**Myelin P2 protein (Pmp2), Rattus norvegicus**

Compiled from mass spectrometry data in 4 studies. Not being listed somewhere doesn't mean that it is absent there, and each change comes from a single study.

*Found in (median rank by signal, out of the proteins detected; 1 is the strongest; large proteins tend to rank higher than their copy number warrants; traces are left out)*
trigeminal ganglion [rank 71 of 4800 (1 study)]
spinal cord [rank 330 of 6700 (2 studies, 58 to 610)]
cochlea [rank 950 of 2000 (1 study)]